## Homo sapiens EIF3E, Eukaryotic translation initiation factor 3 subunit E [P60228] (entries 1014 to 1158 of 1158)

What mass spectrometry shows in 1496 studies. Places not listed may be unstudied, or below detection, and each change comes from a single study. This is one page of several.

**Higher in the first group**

- iPSC 201B7 vs parental dermal fibroblasts [human induced pluripotent stem cells 201B7 vs human dermal fibroblasts HDF1388 in culture]: 1.9× (n=3)
- aneurysm tissue without thrombus vs control aorta [infrarenal abdominal aorta tissue from human adults]: 1.7× (n=5)
- JC polyomavirus infection (day 21) vs mock infection [small extracellular vesicles from the supernatant of human iPSC-derived astrocytes]: 1.6× (n=4)
- JC polyomavirus infection (day 28) vs mock infection [small extracellular vesicles from the supernatant of human iPSC-derived astrocytes]: 1.7× (n=4)
- TNFα and IL-1β stimulation (14 days) vs unstimulated [small extracellular vesicles from the supernatant of human iPSC-derived astrocytes]: 1.9× (n=5)
- imatinib-resistant ImR vs parental K562, both drug-free [human K562 chronic myeloid leukemia cells and their imatinib-resistant derivative ImR]: 1.8× (n=4)
- CL1-5 cell line vs CL1-0 cell line [membrane proteins from human lung adenocarcinoma cell lines]: 1.5× (n=3)
- fibrotic uninvolved airways vs non-fibrotic control airways [airway cells laser-microdissected from human lung tissue sections]: 1.9× (n=6)
- fibrotic honeycomb airways vs non-fibrotic control airways [airway cells laser-microdissected from human lung tissue sections]: 2.1× (n=6)
- 12 h after enzymatic dissociation vs undissociated monolayer [human induced pluripotent stem cell-derived retinal pigment epithelium monolayers]: 1.3× (n=3)
- 48 h after enzymatic dissociation vs undissociated monolayer [human induced pluripotent stem cell-derived retinal pigment epithelium monolayers]: 1.4× (n=3)
- 7 days after wounding vs 1 day after wounding [full-thickness skin biopsies from leg wounds of healthy older adults]: 1.5× (n=14)

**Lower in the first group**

- vemurafenib (24 h) vs untreated [human A375 melanoma cells]: 1.7× (n=3)
- 24 h after induction vs uninduced, both DMSO vehicle [chromatin fraction of human BLaER1 cells]: 1.5× (n=3)
- cortical organoids (IDMA medium) vs undifferentiated iPSCs [10-week cortical organoids differentiated from human induced pluripotent stem cells vs human induced pluripotent stem cells (UCLiOO017-A-1 line)]: 3.1× (n=3)
- cortical organoids (BrainPhys medium) vs undifferentiated iPSCs [10-week cortical organoids differentiated from human induced pluripotent stem cells vs human induced pluripotent stem cells (UCLiOO017-A-1 line)]: 4.4× (n=3)
- STM METTL3 inhibitor vs DMSO [cultured human cells]: 1.3× (n=4)
- doxycycline-induced anti-PRSS35 shRNA vs anti-PRSS35 shRNA without doxycycline (DMSO) [extracellular matrix purified from cultured human dermal fibroblasts with inducible shRNA, treated with sorbitol]: 1.9× (n=3)
- 30 days of differentiation vs undifferentiated stem cells [human neocortex-derived neuroepithelial stem cell cultures]: 1.6× (n=3)
- 60 days of differentiation vs undifferentiated stem cells [human neocortex-derived neuroepithelial stem cell cultures]: 2× (n=3)
- 90 days of differentiation vs undifferentiated stem cells [human neocortex-derived neuroepithelial stem cell cultures]: 1.7× (n=3)
- 120 days of differentiation vs undifferentiated stem cells [human neocortex-derived neuroepithelial stem cell cultures]: 1.8× (n=2)
- 3D bioreactor vs 2D plate culture, supermeres [conditioned medium of human DiFi colorectal cancer cells]: quantified only in Supermere 2D (n=3)
- HSV-1 RF (3 h) vs mock [nuclear fraction of primary human foreskin fibroblasts]: 1.6× (n=3)
- MRPS27 knockout vs wild type [human HEK293 cells]: 1.6× (n=4)
- day 12 of hepatogenic differentiation vs day 0 undifferentiated [human induced pluripotent stem cells undergoing hepatogenic differentiation]: 1.9× (n=4)
- day 20 of HC3X differentiation vs day 0 undifferentiated [human induced pluripotent stem cells undergoing hepatogenic differentiation]: 2.5× (n=4)
- poliovirus (4 h) vs mock [polysomes isolated from human Huh7 cells]: 3.7× (n=3)
- induced hepatocytes vs iPSCs, both control [induced hepatocytes differentiated from human iPSCs in culture vs human induced pluripotent stem cells]: 1.9× (n=5)
- Ngn2-induced neurons (18 days) vs hiPSCs [human hiPSC-derived Ngn2-induced neurons vs human hiPSCs]: 2.6× (n=2)
- differentiation time point 10 vs time point 1 [human iPSC-derived NGN2-induced glutamatergic neurons]: 2× (n=2)
- day 4 vs day 0 of neuronal differentiation [H9 human embryonic stem cells differentiating into induced neurons by NGN2 induction]: 1.4× (n=2)
- day 6 vs day 0 of neuronal differentiation [H9 human embryonic stem cells differentiating into induced neurons by NGN2 induction]: 1.6× (n=2)
- day 8 vs day 0 of neuronal differentiation [H9 human embryonic stem cells differentiating into induced neurons by NGN2 induction]: 2.5× (n=2)
- day 10 vs day 0 of neuronal differentiation [H9 human embryonic stem cells differentiating into induced neurons by NGN2 induction]: 2.2× (n=2); this study has 2 more such comparisons
- 9 days of differentiation vs undifferentiated iPSCs [human iPSC-derived NGN2-induced glial-free excitatory neurons (igNeurons) differentiated from iPSCs]: 2.1× (n=3)
- day 15 vs day 9 of differentiation [human iPSC-derived NGN2-induced glial-free excitatory neurons (igNeurons) differentiated from iPSCs]: 1.8× (n=3)
- day 40 neurons vs undifferentiated iPSCs [human iPSC-derived NGN2-induced glial-free excitatory neurons (igNeurons) differentiated from iPSCs]: 2.8× (n=3)
- day 7 of neuronal induction vs undifferentiated iPSCs [human iPSC-derived cells carrying doxycycline-inducible NGN2, cultured feeder-free]: 1.5× (n=3)
- day 14 of neuronal induction vs undifferentiated iPSCs [human iPSC-derived cells carrying doxycycline-inducible NGN2, cultured feeder-free]: 1.9× (n=3)
- day 7 of neuronal differentiation vs undifferentiated iPSCs [human KOLF2.1J iPSCs differentiated into neurons in culture]: 2.1× (n=5)
- day 10 of neuronal differentiation vs undifferentiated iPSCs [human KOLF2.1J iPSCs differentiated into neurons in culture]: 2.2× (n=5)
- day 14 of neuronal differentiation vs undifferentiated iPSCs [human KOLF2.1J iPSCs differentiated into neurons in culture]: 2.6× (n=5)
- day 21 of neuronal differentiation vs undifferentiated iPSCs [human KOLF2.1J iPSCs differentiated into neurons in culture]: 2.9× (n=5)
- day 28 of neuronal differentiation vs undifferentiated iPSCs [human KOLF2.1J iPSCs differentiated into neurons in culture]: 3.6× (n=5)
- day 5 vs day 0 of doxycycline-induced NGN3 differentiation [human NGN3-inducible iPSC-derived neurons (NGN3m line) differentiated in culture]: 1.7× (n=3)
- day 5 vs day 3 of doxycycline-induced NGN3 differentiation [human NGN3-inducible iPSC-derived neurons (NGN3m line) differentiated in culture]: 2.2× (n=3)
- day 7 of differentiation vs day 0 iPSCs [human Ff-I01 iPSCs differentiated into hepatocyte-like cells in 2D culture]: 1.6× (n=3)
- day 9 of differentiation vs day 0 iPSCs [human Ff-I01 iPSCs differentiated into hepatocyte-like cells in 2D culture]: 1.5× (n=3)
- day 11 of differentiation vs day 0 iPSCs [human Ff-I01 iPSCs differentiated into hepatocyte-like cells in 2D culture]: 1.6× (n=3)
- day 13 of differentiation vs day 0 iPSCs [human Ff-I01 iPSCs differentiated into hepatocyte-like cells in 2D culture]: 1.8× (n=3)
- day 17 of differentiation vs day 0 iPSCs [human Ff-I01 iPSCs differentiated into hepatocyte-like cells in 2D culture]: 2× (n=2)
- PMA vs untreated, in SNORD91A-inactivated cells [human K562 cells with SNORD91A gene inactivated]: 1.6× (n=4)
- day 15 of differentiation vs day 0, wild type [human LUHMES cells differentiated towards neurons in culture]: 2.1× (n=3)
- M1 macrophages vs monocytes [monocyte-derived myeloid cells from healthy human blood donors vs monocytes from healthy human blood donors]: 1.5× (n=3)
- palbociclib (7 days) vs DMSO, in serum-containing medium [human MDA-MB-231 breast cancer cells]: 1.5× (n=2)
- neural progenitor cells vs pluripotent stem cells [neural progenitor cells differentiated from human induced pluripotent stem cells vs human induced pluripotent stem cells]: 2× (n=6)
- day 21 neural stem cells vs day 0 iPSCs [3D neural stem cell spheroids derived from human SBAD2 iPSCs by neural induction vs human SBAD2 induced pluripotent stem cells]: 1.5× (n=5)
- pancreatoblastoma vs normal [formalin-fixed paraffin-embedded pancreas tissue from people]: 1.6× (n=9)
- pancreatic ductal adenocarcinoma vs normal [formalin-fixed paraffin-embedded pancreas tissue from people]: 1.7× (n=9)
- 500 nM brequinar (7 days) vs DMSO [human PaTu-8902 pancreatic cancer cells]: 1.3× (n=3)
- 5 uM brequinar (7 days) vs DMSO [human PaTu-8902 pancreatic cancer cells]: 1.5× (n=3)
- day 3 vs day 0 of neuronal induction, 2D culture [human ReNcell neural stem cells differentiated into neurons]: 1.4× (n=2)
- day 8 vs day 0 of neuronal induction, 2D culture [human ReNcell neural stem cells differentiated into neurons]: 1.6× (n=2)
- day 18 vs day 0 of neuronal induction, 2D culture [human ReNcell neural stem cells differentiated into neurons]: 1.6× (n=2)
- day 18 vs day 0 of neuronal induction, 3D culture [human ReNcell neural stem cells differentiated into neurons]: 1.4× (n=2)
- retinoic acid (7 days) vs vehicle [human SH-SY5Y neuroblastoma cells]: 1.8× (n=3)
- differentiated vs undifferentiated, wild type [human SH-SY5Y neuroblastoma cells]: 1.6× (n=3)
- retinoic acid in 10% FBS for 6 days vs undifferentiated [human SH-SY5Y neuroblastoma cells]: 1.8× (n=3)
- retinoic acid then retinoic acid plus TPA in 10% FBS for 6 days vs undifferentiated [human SH-SY5Y neuroblastoma cells]: 1.6× (n=3)
- retinoic acid in 3% FBS for 6 days vs undifferentiated [human SH-SY5Y neuroblastoma cells]: 1.7× (n=3)
- differentiation for 10 days vs undifferentiated, wild type [human SH-SY5Y neuroblastoma cells]: 1.5× (n=3)
- periprosthetic joint infection vs non-infectious arthroplasty failure [sonicate fluid from arthroplasty components removed at revision surgery from people]: 1.6× (n=24)
- FB23-2 (8 µM, 24 h) vs DMSO [patient-derived SU-DIPGXIII diffuse midline glioma cells]: 1.6× (n=3)
- H2O2 (60 min) vs untreated [chromatin fraction of human U2OS cells]: 1.8× (n=4)

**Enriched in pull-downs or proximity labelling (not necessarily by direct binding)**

- HA-SARS-CoV ORF9b pull-down vs control pull-down [anti-HA pull-downs from human A549 cells expressing HA-tagged viral proteins]: 3.8× (n=4)
- TCL1A antibody pull-down vs IgG isotype control [immunoprecipitates from human chronic lymphocytic leukemia cells vs immunoprecipitates from human B-cell lysates]: 3.3× (n=3)
- Nsp1 pull-down vs control pull-down [affinity purifications from human cells expressing SARS-CoV-2 Nsp1]: 150× (n=3)
- IL-12alpha co-IP vs empty vector, both UV-irradiated [co-immunoprecipitates from transfected human cells]: 3× (n=3)
- IL-23alpha co-IP vs empty vector, both UV-irradiated [co-immunoprecipitates from transfected human cells]: 3.6× (n=3)
- Sid bait pull-down vs resin without bait, untreated cells [Sid-bait resin pull-downs from human cultured cells]: 19× (n=3)
- Sid bait pull-down vs resin without bait, monensin-treated cells [Sid-bait resin pull-downs from human cultured cells]: 15× (n=3)
- biotin labeling vs no biotin, both after bafilomycin A1 pretreatment [streptavidin pull-downs from human cells expressing miniTurbo-OPTN-GFP]: 6.9× (n=4)
- LNA phosphorothioate SSO pull-down vs beads alone [streptavidin bead pull-downs from lysates of differentiated human KM571 muscle cells]: 4.9× (n=3)
- tcDNA phosphorothioate SSO pull-down vs beads alone [streptavidin bead pull-downs from lysates of differentiated human KM571 muscle cells]: 8.3× (n=3)
- tcDNA TSB-C1 pull-down vs beads alone [streptavidin bead pull-downs from lysates of differentiated human KM571 muscle cells]: 9.1× (n=3)
- tcDNA TSB-T3 pull-down vs beads alone [streptavidin bead pull-downs from lysates of differentiated human KM571 muscle cells]: 14× (n=3)
- SpCas9-Flag pull-down vs negative control pull-down [anti-FLAG pull-downs from human DU145 cells]: 3.9× (n=3)
- RNA1.2 sense probe vs antisense probe [lncRNA RAP-MS pull-downs from human foreskin fibroblasts lytically infected with HCMV Toledo]: quantified only in RNA1.2 sense (n=2)
- anti-Protrudin immunoprecipitation vs no-antibody control [immunoprecipitates from DSP-crosslinked human HCT116 cells]: 2.4× (n=3)
- One-STrEP-LGP2 pull-down vs One-STrEP-Cherry pull-down [Strep-tag pull-downs from human HEK293 cells]: quantified only in LGP2 bait (n=3)
- alkyne probe ABP816 pull-down vs DMSO [streptavidin pull-downs of probe-labelled HEK293 cell lysate]: quantified only in Probe ABP816 (n=3)
- alkyne probe ABP865 pull-down vs DMSO [streptavidin pull-downs of probe-labelled HEK293 cell lysate]: quantified only in Probe ABP865 (n=3)
- CPOX-HA pull-down vs mock [anti-HA pull-downs from human HEK293 cells]: quantified only in CPOX-HA (n=4)
- StrepII-GIGYF2 pull-down vs mock transfection beads [StrepII pull-downs from human HEK293T cells]: 3.3× (n=3)
- StrepII-GIGYF2 pull-down with RNase A vs mock transfection beads [StrepII pull-downs from human HEK293T cells]: 5.2× (n=3)
- StrepII-GIGYF2 pull-down from spliceostatin A-treated cells vs mock transfection beads [StrepII pull-downs from human HEK293T cells]: 2.8× (n=3)
- APEX2-SEC12 vs APEX2 alone, in TECPR2 mutant cells [human 293T cells expressing APEX2 alone or APEX2-tagged ER exit site components]: 6.2× (n=4)
- APEX2-SEC13 vs APEX2 alone, in TECPR2 mutant cells [human 293T cells expressing APEX2 alone or APEX2-tagged ER exit site components]: 8.3× (n=4)
- APEX2-SEC16A vs APEX2 alone, in TECPR2 mutant cells [human 293T cells expressing APEX2 alone or APEX2-tagged ER exit site components]: 8.7× (n=4)
- APEX2-SEC23A vs APEX2 alone, in TECPR2 mutant cells [human 293T cells expressing APEX2 alone or APEX2-tagged ER exit site components]: 4.1× (n=4); this study has 3 more such comparisons
- EGFP-RBM10 pull-down vs EGFP alone, both untreated [anti-GFP pull-downs from human HEK293T cells expressing EGFP-RBM10 vs anti-GFP pull-downs from human HEK293T cells expressing EGFP]: quantified only in RBM10 untreated (n=3)
- FLAG-TRAF7 WD40 pull-down vs empty FLAG vector, with Tri1 1-128-Strep co-expressed [anti-FLAG pull-downs from human HEK293T cells co-expressing Tri1 residues 1-128-Strep]: quantified only in WD40 bait, Tri1 1-128 (n=3)
- E6AP-Ub conjugate pull-down vs ubiquitin bait pull-down [Strep-Tactin XT pull-downs from human HEK293T cell lysate]: 2.1× (n=3)
- E6AP-Ub conjugate pull-down vs E6AP C820K bait alone [Strep-Tactin XT pull-downs from human HEK293T cell lysate]: 2.2× (n=3)
- HA-PRRC2B long pull-down vs HA-mCherry control [anti-HA pull-downs from human HEK293T cells transiently expressing HA-tagged proteins]: 310× (n=4)
- HA-PRRC2B short pull-down vs HA-mCherry control [anti-HA pull-downs from human HEK293T cells transiently expressing HA-tagged proteins]: 150× (n=4)
- MCP-E1A-HSF1-MLLx3 pull-down vs unfused MCP pull-down [anti-FLAG pull-downs from human HEK293T cells expressing dCas9 and a CXCR4-targeting gRNA]: 2× (n=4)
- VPS72 antibody IP vs GFP antibody IP [native mononucleosome chromatin immunoprecipitates from human HEK293T cells]: 6.5× (n=2)
- GFP-WDFY2 pull-down vs GFP alone [GFP-Trap pull-downs from human hTERT-RPE1 cells stably expressing GFP-WDFY2 vs GFP-Trap pull-downs from human hTERT-RPE1 cells stably expressing GFP]: quantified only in GFP-WDFY2 (n=3)
- Menin-GFP pull-down vs control agarose beads, VTP-50469 treated cells [nuclear extract pull-downs from human MV4-11 cells expressing doxycycline-induced Menin-GFP]: quantified only in VTP Menin-GFP (n=3)
- BirA-KINDLIN3 vs wild type, both with biotin [streptavidin pull-downs from human NB4 promyelocytic leukemia cells differentiated with ATRA for 7 days]: quantified only in BirA-KINDLIN3 + biotin (n=3)
- BirA-KINDLIN3 vs wild type, both without added biotin [streptavidin pull-downs from human NB4 promyelocytic leukemia cells differentiated with ATRA for 7 days]: quantified only in BirA-KINDLIN3 no biotin (n=3)
- TwinStrep-CCT1 pull-down vs mock translation [StrepTactin pull-downs from in vitro translation reactions in rabbit reticulocyte lysate]: quantified only in CCT1 bait (n=3)
- APEX2-CCNF biotinylation with biotin-phenol vs without biotin-phenol [streptavidin pull-downs from human SH-SY5Y cells stably expressing myc-APEX2-CCNF]: 15× (n=3)
- 5' cap0 dsRNA vs 5' hydroxyl dsRNA [nucleic acid affinity pull-downs from lysates of human THP-1 cells]: 92× (n=4)

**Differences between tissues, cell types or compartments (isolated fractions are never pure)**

- P1 subpopulation vs unfractionated bulk sEVs [Homo sapiens cardiac progenitor cells extracellular vesicles]: 1.8× lower (n=4)
- nucleus vs cytosol, resting cells [Homo sapiens CD4+ T cells]: 3.8× lower (n=3)
- membrane/organelle fraction vs cytosol, resting cells [Homo sapiens CD4+ T cells]: 3.2× lower (n=3)
- isolated cerebral vessels vs bulk cortical tissue [cortical brain tissue of healthy adult humans]: 8.4× higher (n=4)
- nucleus vs cytoplasm in mock-infected cells [Homo sapiens cultured cells]: 1.7× higher (n=4)
- supermeres vs extracellular vesicle pellet, 2D culture [conditioned medium of human DiFi colorectal cancer cells]: 2.8× lower (n=3)
- supermeres vs extracellular vesicle pellet, 3D culture [conditioned medium of human DiFi colorectal cancer cells]: quantified only in EV pellet 3D (n=3)
- nuclear vs cytoplasmic fraction, mock-infected [Homo sapiens foreskin fibroblasts]: 1.7× lower (n=3)
- nuclear fraction vs cytoplasmic fraction [Homo sapiens HEK293F cells]: 2.7× lower (n=4)
- MoVes vs small EVs [extracellular vesicles from human MDA-MB-231 breast cancer cells]: 2.1× lower (n=3)
- nucleus vs whole cell input [human neural stem cells]: 2.4× lower (n=4)
- nucleus vs cytosol [human neural stem cells]: 2.5× lower (n=4)
- stroma vs tumor epithelium [Homo sapiens]: 1.7× lower (n=15)
- PC3 vs 22RV1 cells, both vehicle controls in full medium [Homo sapiens]: 1.9× higher (n=2)
- RKO cells vs iPSCs [Homo sapiens]: 1.7× higher (n=3)
- SCC-25 cells vs HSC-6 cells [Homo sapiens]: 2× higher (n=3)
- small extracellular vesicles vs cell lysate [human SW480 colorectal cancer cells]: 5.2× lower (n=3)
- large extracellular vesicles vs cell lysate [human SW480 colorectal cancer cells]: 3.6× lower (n=3)
- small extracellular vesicles vs cell lysate [human SW620 colorectal cancer cells]: 5.5× lower (n=3)
- large extracellular vesicles vs cell lysate [human SW620 colorectal cancer cells]: 3.7× lower (n=3)
- extruded nanovesicles vs whole cell lysate [Homo sapiens trophectoderm stem cells]: 2.5× lower (n=5)
- extracellular vesicles vs whole cell lysate [Homo sapiens trophectoderm stem cells]: 1.8× lower (n=6)
- whole adipose tissue vs stromal vascular fraction [Homo sapiens]: 1.5× lower (n=7)

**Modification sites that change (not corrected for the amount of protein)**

- S399 phosphorylation (P60228): vincristine vs untreated [human BE(2)-C MYCN-amplified neuroblastoma cells]: 12× higher (n=3)
- S399 phosphorylation (P60228): vvDD-IL2 vaccinia virus infection vs mock [human PANC-1 pancreatic carcinoma cells]: 1.4× lower (n=4)
- S399 phosphorylation (P60228): 8 days vs 0 min of differentiation [human pluripotent stem cells differentiating into cerebral organoids]: 1.3× lower (n=4)
- S399 phosphorylation (P60228): LB-100 (4 µM, 12 h) vs untreated [human SW-480 colorectal adenocarcinoma cells]: 3× higher (n=4)
- S442 phosphorylation (P60228): vvDD-IL2 vaccinia virus infection vs mock [human PANC-1 pancreatic carcinoma cells]: 2.3× higher (n=4)
- S442 phosphorylation (P60228): okadaic acid vs untreated [human retinal pigment epithelial cells]: 3.1× higher (n=3)